# Immortalized mouse macrophages: 24 h LPS vs unstimulated (wild type) [1-366 of 732]

Wild-type immortalized mouse macrophages were treated with 100 ng/ml lipopolysaccharide (LPS) for 24 hours and compared with unstimulated cells by label-free proteomics. LPS activates Toll-like receptor 4. Within hours this induces inflammatory and interferon-stimulated genes, and by a day later it also triggers feedback regulators and metabolic remodelling.

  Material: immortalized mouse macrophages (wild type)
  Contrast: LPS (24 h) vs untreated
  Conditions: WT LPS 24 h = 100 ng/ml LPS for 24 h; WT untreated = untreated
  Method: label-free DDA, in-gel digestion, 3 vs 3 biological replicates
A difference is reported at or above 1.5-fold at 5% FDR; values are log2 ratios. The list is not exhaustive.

Of 4865 proteins compared, 324 were higher and 408 lower in “WT LPS 24 h” than in “WT untreated”.

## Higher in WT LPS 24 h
  Ptgs2 (Prostaglandin G/H synthase 2) [+7.4]
  Acod1 (Cis-aconitate decarboxylase) [+6.9]
  Saa3 (Serum amyloid A-3 protein) [+5.3]
  Timm17a (Mitochondrial import inner membrane translocase subunit Tim17-A) [+5.1]
  Fam241a (Uncharacterized protein FAM241A) [+4.4]
  Gbp3 (Guanylate-binding protein 3) [+4.3]
  Irak3 (Interleukin-1 receptor-associated kinase 3) [+4.1]
  Slc15a3 (Solute carrier family 15 member 3) [+3.9]
  Nadk (NAD kinase) [+3.6]
  Q9CYI0 (Protein Njmu-R1) [+3.6]
  Tlr9 (Toll-like receptor 9) [+3.5]
  Gle1 (mRNA export factor GLE1) [+3.5]
  Asb6 (Ankyrin repeat and SOCS box protein 6) [+3.2]
  Gemin7 (Gem-associated protein 7) [+3.0]
  Radx (RPA-related protein RADX) [+2.9]
  Znf346 (Zinc finger protein 346) [+2.9]
  Mcrip2 (MAPK regulated corepressor interacting protein 2) [+2.9]
  Stap1 (Signal-transducing adaptor protein 1) [+2.8]
  Pilra (Paired immunoglobulin-like type 2 receptor alpha) [+2.7]
  Cd2bp2 (CD2 antigen cytoplasmic tail-binding protein 2) [+2.6]
  Lrrc8d (Volume-regulated anion channel subunit LRRC8D) [+2.6]
  Ca13 (Carbonic anhydrase 13) [+2.5]
  Irgm1 (Immunity-related GTPase family M protein 1) [+2.5]
  Oasl1 (2'-5'-oligoadenylate synthase-like protein 1) [+2.5]
  Pik3ap1 (Phosphoinositide 3-kinase adapter protein 1) [+2.4]
  Il1a (Interleukin-1 alpha) [+2.4]
  Cks1b (Cyclin-dependent kinases regulatory subunit 1) [+2.4]
  Dctpp1 (dCTP pyrophosphatase 1) [+2.4]
  Ing5 (Inhibitor of growth protein 5) [+2.4]
  Icam1 (Intercellular adhesion molecule 1) [+2.3]
  Lgals9 (Galectin-9) [+2.3]
  Mrpl50 (Large ribosomal subunit protein mL50) [+2.3]
  Helz2 (3'-5' exoribonuclease HELZ2) [+2.3]
  Tmem115 (Transmembrane protein 115) [+2.2]
  Aif1 (Allograft inflammatory factor 1) [+2.2]
  Lrrc25 (Leucine-rich repeat-containing protein 25) [+2.2]
  Actr8 (Actin-related protein 8) [+2.2]
  Znf330 (Zinc finger protein 330) [+2.2]
  Ggct (Gamma-glutamylcyclotransferase) [+2.1]
  Mlkl (Mixed lineage kinase domain-like protein) [+2.1]
  Atad5 (ATPase family AAA domain-containing protein 5) [+2.1]
  Lrmda (Leucine-rich melanocyte differentiation-associated protein) [+2.1]
  Mycbp (c-Myc-binding protein) [+2.1]
  Pdss1 (All trans-polyprenyl-diphosphate synthase PDSS1) [+2.1]
  Cadm1 (Cell adhesion molecule 1) [+2.0]
  Prkrip1 (PRKR-interacting protein 1) [+2.0]
  Rigi (Antiviral innate immune response receptor RIG-I) [+2.0]
  Marcks (Myristoylated alanine-rich C-kinase substrate) [+2.0]
  Tmsb4x (Thymosin beta-4) [+1.9]
  Sod2 (Superoxide dismutase [Mn], mitochondrial) [+1.9]
  Sec14l1 (SEC14-like protein 1) [+1.9]
  Chmp2b (Charged multivesicular body protein 2b) [+1.8]
  Twnk (Twinkle mtDNA helicase) [+1.8]
  Ifitm3 (Interferon-induced transmembrane protein 3) [+1.8]
  Sdhaf2 (Succinate dehydrogenase assembly factor 2, mitochondrial) [+1.8]
  Gpx1 (Glutathione peroxidase 1) [+1.8]
  Ttpal (Alpha-tocopherol transfer protein-like) [+1.8]
  Rpl36a (Large ribosomal subunit protein eL42) [+1.8]
  Ubp1 (Upstream-binding protein 1) [+1.8]
  Cyria (CYFIP-related Rac1 interactor A) [+1.7]
  Rbfox2 (RNA binding protein fox-1 homolog 2) [+1.7]
  Mrfap1 (MORF4 family-associated protein 1) [+1.7]
  Gpr84 (G-protein coupled receptor 84) [+1.7]
  Plscr1 (Phospholipid scramblase 1) [+1.7]
  Cnot3 (CCR4-NOT transcription complex subunit 3) [+1.6]
  Ccdc137 (Coiled-coil domain-containing protein 137) [+1.6]
  Polr1d (DNA-directed RNA polymerases I and III subunit RPAC2) [+1.6]
  Hikeshi (Protein Hikeshi) [+1.6]
  Gpatch4 (G patch domain-containing protein 4) [+1.6]
  Smg5 (Nonsense-mediated mRNA decay factor SMG5) [+1.6]
  Nufip1 (FMR1-interacting protein NUFIP1) [+1.6]
  Cd14 (Monocyte differentiation antigen CD14) [+1.6]
  Hck (Tyrosine-protein kinase HCK) [+1.6]
  Sugp1 (SURP and G-patch domain-containing protein 1) [+1.6]
  Marcksl1 (MARCKS-related protein) [+1.6]
  Ric8a (Chaperone Ric-8A) [+1.6]
  Bcat1 (Branched-chain-amino-acid aminotransferase, cytosolic) [+1.6]
  Pphln1 (Periphilin-1) [+1.6]
  Cdkn2aipnl (CDKN2AIP N-terminal-like protein) [+1.6]
  Kansl2 (KAT8 regulatory NSL complex subunit 2) [+1.5]
  Nmt2 (Glycylpeptide N-tetradecanoyltransferase 2) [+1.5]
  Ehd1 (EH domain-containing protein 1) [+1.5]
  Znf280c (Zinc finger protein 280C) [+1.5]
  Atp5pf (ATP synthase peripheral stalk subunit F6, mitochondrial) [+1.5]
  Lcp2 (Lymphocyte cytosolic protein 2) [+1.5]
  Rilpl2 (RILP-like protein 2) [+1.5]
  Grpel2 (GrpE protein homolog 2, mitochondrial) [+1.5]
  Tma16 (Translation machinery-associated protein 16) [+1.5]
  Cth (Cystathionine gamma-lyase) [+1.5]
  Ubl4a (Ubiquitin-like protein 4A) [+1.5]
  Wapl (Wings apart-like protein homolog) [+1.5]
  Naa20 (N-alpha-acetyltransferase 20) [+1.5]
  Tmsb10 (Thymosin beta-10) [+1.5]
  Cggbp1 (CGG triplet repeat-binding protein 1) [+1.5]
  Utp23 (rRNA-processing protein UTP23 homolog) [+1.4]
  Tsr2 (Pre-rRNA-processing protein TSR2 homolog) [+1.4]
  Rpl39 (Large ribosomal subunit protein eL39) [+1.4]
  Polr3d (DNA-directed RNA polymerase III subunit RPC4) [+1.4]
  Cpd (Carboxypeptidase D) [+1.4]
  Setd1a (Histone-lysine N-methyltransferase SETD1A) [+1.4]
  Tox4 (TOX high mobility group box family member 4) [+1.4]
  Crat (Carnitine O-acetyltransferase) [+1.4]
  Nmi (N-myc-interactor) [+1.4]
  Golga4 (Golgin subfamily A member 4) [+1.4]
  Hmga1 (High mobility group protein HMG-I/HMG-Y) [+1.3]
  Dhx33 (ATP-dependent RNA helicase DHX33) [+1.3]
  Trex1 (Three-prime repair exonuclease 1) [+1.3]
  Adar (Double-stranded RNA-specific adenosine deaminase) [+1.3]
  Ccdc43 (Coiled-coil domain-containing protein 43) [+1.3]
  Cdc20 (Cell division cycle protein 20 homolog) [+1.3]
  Itga5 (Integrin alpha-5) [+1.3]
  Oas1a (2'-5'-oligoadenylate synthase 1A) [+1.3]
  Slc7a2 (Cationic amino acid transporter 2) [+1.3]
  Slc38a2 (Sodium-coupled neutral amino acid symporter 2) [+1.3]
  Nfkb2 (Nuclear factor NF-kappa-B p100 subunit) [+1.3]
  Selenos (Selenoprotein S) [+1.3]
  Rab11fip1 (Rab11 family-interacting protein 1) [+1.3]
  Gk (Glycerol kinase) [+1.3]
  Rplp2 (Large ribosomal subunit protein P2) [+1.3]
  Rprd1a (Regulation of nuclear pre-mRNA domain-containing protein 1A) [+1.3]
  Med11 (Mediator of RNA polymerase II transcription subunit 11) [+1.2]
  Dpy30 (Protein dpy-30 homolog) [+1.2]
  Yrdc (Threonylcarbamoyl-AMP synthase) [+1.2]
  Pisd (Phosphatidylserine decarboxylase proenzyme, mitochondrial) [+1.2]
  Lacc1 (Purine nucleoside phosphorylase LACC1) [+1.2]
  Ifi211 (Interferon-activable protein 211) [+1.2]
  Kctd5 (BTB/POZ domain-containing protein KCTD5) [+1.2]
  Milr1 (Allergin-1) [+1.2]
  Q9D937 (Uncharacterized protein C11orf98 homolog) [+1.2]
  Ptma (Prothymosin alpha) [+1.2]
  Poglut2 (Protein O-glucosyltransferase 2) [+1.2]
  Limd2 (LIM domain-containing protein 2) [+1.2]
  Nol7 (U3 small nucleolar RNA-associated protein NOL7) [+1.2]
  Chaf1b (Chromatin assembly factor 1 subunit B) [+1.2]
  Tlr2 (Toll-like receptor 2) [+1.2]
  Pus7l (Pseudouridylate synthase PUS7L) [+1.2]
  Gpn3 (GPN-loop GTPase 3) [+1.2]
  Slc4a7 (Sodium bicarbonate cotransporter 3) [+1.1]
  Actr5 (Actin-related protein 5) [+1.1]
  Tmem176b (Transmembrane protein 176B) [+1.1]
  Tuba4a (Tubulin alpha-4A chain) [+1.1]
  Cmpk2 (UMP-CMP kinase 2, mitochondrial) [+1.1]
  Ddx50 (ATP-dependent RNA helicase DDX50) [+1.1]
  Skap2 (Src kinase-associated phosphoprotein 2) [+1.1]
  Chchd2 (Coiled-coil-helix-coiled-coil-helix domain-containing protein 2) [+1.1]
  Msr1 (Macrophage scavenger receptor types I and II) [+1.1]
  Sec61b (Protein transport protein Sec61 subunit beta) [+1.1]
  Nit1 (Deaminated glutathione amidase) [+1.1]
  Denr (Density-regulated protein) [+1.1]
  Dr1 (Protein Dr1) [+1.1]
  Eif1ad (Probable RNA-binding protein EIF1AD) [+1.1]
  Mrpl41 (Large ribosomal subunit protein mL41) [+1.1]
  Esf1 (ESF1 homolog) [+1.1]
  Znrd2 (Protein ZNRD2) [+1.1]
  Snx29 (Sorting nexin-29) [+1.1]
  Slc3a2 (Amino acid transporter heavy chain SLC3A2) [+1.1]
  Tomm6 (Mitochondrial import receptor subunit TOM6 homolog) [+1.1]
  Chd1l (Chromodomain-helicase-DNA-binding protein 1-like) [+1.0]
  Tomm20 (Mitochondrial import receptor subunit TOM20 homolog) [+1.0]
  Gng12 (Guanine nucleotide-binding protein G(I)/G(S)/G(O) subunit gamma-12) [+1.0]
  Pigu (GPI-anchor transamidase component PIGU) [+1.0]
  Bcl10 (B-cell lymphoma/leukemia 10) [+1.0]
  Plekha2 (Pleckstrin homology domain-containing family A member 2) [+1.0]
  Ehbp1l1 (EH domain-binding protein 1-like protein 1) [+1.0]
  Ankle2 (Ankyrin repeat and LEM domain-containing protein 2) [+1.0]
  Rps6ka4 (Ribosomal protein S6 kinase alpha-4) [+1.0]
  Ppp1r21 (Protein phosphatase 1 regulatory subunit 21) [+1.0]
  Vasp (Vasodilator-stimulated phosphoprotein) [+1.0]
  Slc7a5 (Large neutral amino acids transporter small subunit 1) [+1.0]
  Rwdd4 (RWD domain-containing protein 4) [+1.0]
  Nipsnap2 (Protein NipSnap homolog 2) [+1.0]
  Morf4l2 (Mortality factor 4-like protein 2) [+1.0]
  Ndufab1 (Acyl carrier protein, mitochondrial) [+1.0]
  Abt1 (Activator of basal transcription 1) [+1.0]
  Mrpl12 (Large ribosomal subunit protein bL12m) [+1.0]
  Orc5 (Origin recognition complex subunit 5) [+1.0]

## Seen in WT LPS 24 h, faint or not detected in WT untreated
  Marco (Macrophage receptor MARCO) [3/3 replicates]
  Isg15 (Ubiquitin-like protein ISG15) [3/3 replicates]
  Slc7a11 (Cystine/glutamate transporter) [3/3 replicates]
  Il1b (Interleukin-1 beta) [3/3 replicates]
  Bloc1s3 (Biogenesis of lysosome-related organelles complex 1 subunit 3) [3/3 replicates]
  Reep6 (Receptor expression-enhancing protein 6) [3/3 replicates]
  Apobec3 (DNA dC->dU-editing enzyme APOBEC-3) [3/3 replicates]
  Cxcl10 (C-X-C motif chemokine 10) [3/3 replicates]
  Med18 (Mediator of RNA polymerase II transcription subunit 18) [3/3 replicates]
  Bloc1s2 (Biogenesis of lysosome-related organelles complex 1 subunit 2) [3/3 replicates]
  Il1rn (Interleukin-1 receptor antagonist protein) [3/3 replicates]
  Clec4d (C-type lectin domain family 4 member D) [3/3 replicates]
  Txndc15 (Thioredoxin domain-containing protein 15) [3/3 replicates]

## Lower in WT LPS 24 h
  Rab3il1 (Guanine nucleotide exchange factor for Rab-3A) [-4.3]
  Atg12 (Ubiquitin-like protein ATG12) [-4.2]
  Fcgr3 (Low affinity immunoglobulin gamma Fc region receptor III) [-3.9]
  Ndrg1 (Protein NDRG1) [-3.6]
  Atp2a3 (Sarcoplasmic/endoplasmic reticulum calcium ATPase 3) [-3.6]
  Colec12 (Collectin-12) [-3.6]
  Ldhb (L-lactate dehydrogenase B chain) [-3.3]
  Il16 (Pro-interleukin-16) [-3.3]
  Tango2 (Transport and Golgi organization 2 homolog) [-3.3]
  Glipr1 (Glioma pathogenesis-related protein 1) [-3.1]
  Elmo2 (Engulfment and cell motility protein 2) [-3.0]
  Tbl1xr1 (F-box-like/WD repeat-containing protein TBL1XR1) [-2.7]
  Apobec1 (C->U-editing enzyme APOBEC-1) [-2.7]
  Tap1 (Antigen peptide transporter 1) [-2.7]
  Tgfbi (Transforming growth factor-beta-induced protein ig-h3) [-2.7]
  Mocs1 (Molybdenum cofactor biosynthesis protein 1) [-2.7]
  Clybl (Citramalyl-CoA lyase, mitochondrial) [-2.6]
  Pycr1 (Pyrroline-5-carboxylate reductase 1, mitochondrial) [-2.6]
  Tlr13 (Toll-like receptor 13) [-2.5]
  Abcd2 (ATP-binding cassette sub-family D member 2) [-2.4]
  Ppp2r2d (Serine/threonine-protein phosphatase 2A 55 kDa regulatory subunit B delta isoform) [-2.4]
  Pla2g15 (Lysosomal phospholipase A and acyltransferase) [-2.4]
  Abca9 (ATP-binding cassette sub-family A member 9) [-2.4]
  Rsrc1 (Serine/Arginine-related protein 53) [-2.3]
  Acox3 (Peroxisomal acyl-coenzyme A oxidase 3) [-2.3]
  Etfdh (Electron transfer flavoprotein-ubiquinone oxidoreductase, mitochondrial) [-2.3]
  Efemp1 (EGF-containing fibulin-like extracellular matrix protein 1) [-2.3]
  Baiap2 (BAR/IMD domain-containing adapter protein 2) [-2.2]
  Kgd4 (Alpha-ketoglutarate dehydrogenase component 4) [-2.2]
  Clec7a (C-type lectin domain family 7 member A) [-2.2]
  Lrrc58 (Leucine-rich repeat-containing protein 58) [-2.2]
  Paox (Peroxisomal N(1)-acetyl-spermine/spermidine oxidase) [-2.2]
  Ptcd2 (Pentatricopeptide repeat-containing protein 2, mitochondrial) [-2.1]
  Rraga (Ras-related GTP-binding protein A) [-2.1]
  Ech1 (Delta(3,5)-Delta(2,4)-dienoyl-CoA isomerase, mitochondrial) [-2.0]
  Ldlrap1 (Low density lipoprotein receptor adapter protein 1) [-2.0]
  Casp6 (Caspase-6) [-2.0]
  Csf1r (Macrophage colony-stimulating factor 1 receptor) [-2.0]
  Nbea (Neurobeachin) [-2.0]
  Adss1 (Adenylosuccinate synthetase isozyme 1) [-1.9]
  Tfdp1 (Transcription factor Dp-1) [-1.9]
  Mrpl48 (Large ribosomal subunit protein mL48) [-1.9]
  Ears2 (Nondiscriminating glutamyl-tRNA synthetase EARS2, mitochondrial) [-1.9]
  Ppl (Periplakin) [-1.8]
  Cd84 (SLAM family member 5) [-1.8]
  Rab11fip5 (Rab11 family-interacting protein 5) [-1.8]
  Arhgap45 (Rho GTPase-activating protein 45) [-1.8]
  Mapkap1 (Target of rapamycin complex 2 subunit MAPKAP1) [-1.8]
  Ints3 (Integrator complex subunit 3) [-1.8]
  Itga6 (Integrin alpha-6) [-1.8]
  F13a1 (Coagulation factor XIII A chain) [-1.7]
  Galns (N-acetylgalactosamine-6-sulfatase) [-1.7]
  Gnpda1 (Glucosamine-6-phosphate deaminase 1) [-1.7]
  Arrdc1 (Arrestin domain-containing protein 1) [-1.7]
  Mdp1 (Magnesium-dependent phosphatase 1) [-1.7]
  Mical1 ([F-actin]-monooxygenase MICAL1) [-1.7]
  Q8R092 (Protein C1orf43 homolog) [-1.7]
  Nudt16 (U8 snoRNA-decapping enzyme) [-1.7]
  Slc25a51 (Mitochondrial nicotinamide adenine dinucleotide transporter SLC25A51) [-1.7]
  Arg1 (Arginase-1) [-1.7]
  Eps8 (Epidermal growth factor receptor kinase substrate 8) [-1.7]
  Engase (Cytosolic endo-beta-N-acetylglucosaminidase) [-1.7]
  Pde6d (Retinal rod rhodopsin-sensitive cGMP 3',5'-cyclic phosphodiesterase subunit delta) [-1.7]
  Tmem126b (Complex I assembly factor TMEM126B, mitochondrial) [-1.7]
  Ccny (Cyclin-Y) [-1.6]
  Man2b1 (Lysosomal alpha-mannosidase) [-1.6]
  Retreg3 (Reticulophagy regulator 3) [-1.6]
  Fn1 (Fibronectin) [-1.6]
  Tcf25 (Ribosome quality control complex subunit TCF25) [-1.6]
  Fuca2 (Plasma alpha-L-fucosidase) [-1.6]
  Rabl3 (Rab-like protein 3) [-1.6]
  Fancg (Fanconi anemia group G protein homolog) [-1.6]
  Sqle (Squalene monooxygenase) [-1.6]
  Pacs1 (Phosphofurin acidic cluster sorting protein 1) [-1.6]
  Gna12 (Guanine nucleotide-binding protein subunit alpha-12) [-1.6]
  Calhm2 (Calcium homeostasis modulator protein 2) [-1.6]
  Pex3 (Peroxisomal biogenesis factor 3) [-1.6]
  Pgpep1 (Pyroglutamyl-peptidase 1) [-1.6]
  Naga (Alpha-N-acetylgalactosaminidase) [-1.6]
  Ppt1 (Palmitoyl-protein thioesterase 1) [-1.6]
  Itgb5 (Integrin beta-5) [-1.6]
  P2rx7 (P2X purinoceptor 7) [-1.6]
  Ctsh (Pro-cathepsin H) [-1.5]
  Cbr2 (Carbonyl reductase [NADPH] 2) [-1.5]
  Alox5ap (Arachidonate 5-lipoxygenase-activating protein) [-1.5]
  Apobr (Apolipoprotein B receptor) [-1.5]
  Pafah1b3 (Platelet-activating factor acetylhydrolase IB subunit alpha1) [-1.5]
  Slc37a2 (Glucose-6-phosphate exchanger SLC37A2) [-1.5]
  Ankrd28 (Serine/threonine-protein phosphatase 6 regulatory ankyrin repeat subunit A) [-1.5]
  Luc7l (Putative RNA-binding protein Luc7-like 1) [-1.5]
  Nudt14 (Uridine diphosphate glucose pyrophosphatase NUDT14) [-1.5]
  Anxa2 (Annexin A2) [-1.5]
  Hsd17b8 ((3R)-3-hydroxyacyl-CoA dehydrogenase) [-1.5]
  Themis2 (Protein THEMIS2) [-1.5]
  Prune1 (Exopolyphosphatase PRUNE1) [-1.5]
  Fgd3 (FYVE, RhoGEF and PH domain-containing protein 3) [-1.5]
  Pop4 (Ribonuclease P protein subunit p29) [-1.5]
  Plekha1 (Pleckstrin homology domain-containing family A member 1) [-1.5]
  Coq8b (Atypical kinase COQ8B, mitochondrial) [-1.5]
  Gtpbp3 (5-taurinomethyluridine-[tRNA] synthase subunit GTPB3, mitochondrial) [-1.5]
  Rab31 (Ras-related protein Rab-31) [-1.4]
  Myo1f (Unconventional myosin-If) [-1.4]
  Rps19bp1 (Active regulator of SIRT1) [-1.4]
  Irgq (Immunity-related GTPase family Q protein) [-1.4]
  Eml2 (Echinoderm microtubule-associated protein-like 2) [-1.4]
  Smpdl3a (Cyclic GMP-AMP phosphodiesterase SMPDL3A) [-1.4]
  Eno3 (Beta-enolase) [-1.4]
  Gpnmb (Transmembrane glycoprotein NMB) [-1.4]
  Acad10 (Acyl-CoA dehydrogenase family member 10) [-1.4]
  Cyp27a1 (Sterol 26-hydroxylase, mitochondrial) [-1.4]
  Fnbp1 (Formin-binding protein 1) [-1.4]
  Acot2 (Acyl-coenzyme A thioesterase 2, mitochondrial) [-1.4]
  Sdhc (Succinate dehydrogenase cytochrome b560 subunit, mitochondrial) [-1.4]
  Gstp1 (Glutathione S-transferase P 1) [-1.4]
  Ncor1 (Nuclear receptor corepressor 1) [-1.3]
  S100a1 (Protein S100-A1) [-1.3]
  Rabl6 (Rab-like protein 6) [-1.3]
  Ptpmt1 (Phosphatidylglycerophosphatase and protein-tyrosine phosphatase 1) [-1.3]
  Derl1 (Derlin-1) [-1.3]
  Timm17b (Mitochondrial import inner membrane translocase subunit Tim17-B) [-1.3]
  Pno1 (RNA-binding protein PNO1) [-1.3]
  Atp1a3 (Sodium/potassium-transporting ATPase subunit alpha-3) [-1.3]
  Nrp1 (Neuropilin-1) [-1.3]
  Armh3 (Armadillo-like helical domain-containing protein 3) [-1.3]
  Ptgr2 (Prostaglandin reductase 2) [-1.3]
  Vat1 (Synaptic vesicle membrane protein VAT-1 homolog) [-1.3]
  Trappc2l (Trafficking protein particle complex subunit 2-like protein) [-1.3]
  Naf1 (H/ACA ribonucleoprotein complex non-core subunit NAF1) [-1.3]
  Tmed3 (Transmembrane emp24 domain-containing protein 3) [-1.3]
  Thoc5 (THO complex subunit 5 homolog) [-1.3]
  Txnrd2 (Thioredoxin reductase 2, mitochondrial) [-1.3]
  Lrp1 (Prolow-density lipoprotein receptor-related protein 1) [-1.3]
  Mmut (Methylmalonyl-CoA mutase, mitochondrial) [-1.3]
  Plin3 (Perilipin-3) [-1.3]
  Setd6 (N-lysine methyltransferase SETD6) [-1.3]
  Sae1 (SUMO-activating enzyme subunit 1) [-1.2]
  Lgmn (Legumain) [-1.2]
  Hdhd5 (Haloacid dehalogenase-like hydrolase domain-containing 5) [-1.2]
  Capn2 (Calpain-2 catalytic subunit) [-1.2]
  Syngr1 (Synaptogyrin-1) [-1.2]
  Selenbp1 (Methanethiol oxidase) [-1.2]
  Ptpra (Receptor-type tyrosine-protein phosphatase alpha) [-1.2]
  Hexa (Beta-hexosaminidase subunit alpha) [-1.2]
  Cd28 (T-cell-specific surface glycoprotein CD28) [-1.2]
  S100a10 (Protein S100-A10) [-1.2]
  Acsf2 (Medium-chain acyl-CoA ligase ACSF2, mitochondrial) [-1.2]
  Rusf1 (RUS family member 1) [-1.2]
  Txndc5 (Thioredoxin domain-containing protein 5) [-1.2]
  Itgav (Integrin alpha-V) [-1.2]
  Ogn (Mimecan) [-1.2]
  Mpp1 (55 kDa erythrocyte membrane protein) [-1.2]
  Mfsd5 (Molybdate-anion transporter) [-1.2]
  Acot8 (Acyl-coenzyme A thioesterase 8) [-1.2]
  Lgals3 (Galectin-3) [-1.2]
  Cdan1 (Codanin-1) [-1.2]
  Nfatc2 (Nuclear factor of activated T-cells, cytoplasmic 2) [-1.2]
  Map2k1 (Dual specificity mitogen-activated protein kinase kinase 1) [-1.2]
  Dnmt3a (DNA (cytosine-5)-methyltransferase 3A) [-1.2]
  Tnfaip8l2 (Tumor necrosis factor alpha-induced protein 8-like protein 2) [-1.2]
  Apoe (Apolipoprotein E) [-1.2]
  Rock2 (Rho-associated protein kinase 2) [-1.2]
  Echdc1 (Ethylmalonyl-CoA decarboxylase) [-1.2]
  Camk1d (Calcium/calmodulin-dependent protein kinase type 1D) [-1.1]
  Atrx (Transcriptional regulator ATRX) [-1.1]
  Cul2 (Cullin-2) [-1.1]
  Cux1 (Homeobox protein cut-like 1) [-1.1]
  Gsn (Gelsolin) [-1.1]
  Hsdl2 (Hydroxysteroid dehydrogenase-like protein 2) [-1.1]
  Tp53rkb (EKC/KEOPS complex subunit Tp53rkb) [-1.1]
  Iqgap2 (Ras GTPase-activating-like protein IQGAP2) [-1.1]
  Mpv17 (Mitochondrial inner membrane protein Mpv17) [-1.1]
  Atp2b1 (Plasma membrane calcium-transporting ATPase 1) [-1.1]
  Pnpo (Pyridoxine-5'-phosphate oxidase) [-1.1]
  Tap2 (Antigen peptide transporter 2) [-1.1]
  Acadl (Long-chain specific acyl-CoA dehydrogenase, mitochondrial) [-1.1]
  Nme4 (Nucleoside diphosphate kinase, mitochondrial) [-1.1]
  Card9 (Caspase recruitment domain-containing protein 9) [-1.1]

Besides Ptgs2, Acod1, IL-1β, Cxcl10 and ISG15, the late response includes the scavenger receptor MARCO, the IL-1 receptor antagonist, the cystine transporter Slc7a11 and the negative regulator Irak3. Irak3 is a known brake on TLR signalling. The Fc-gamma receptor III (Fcgr3) and Toll-like receptor 13 are among the proteins that fall.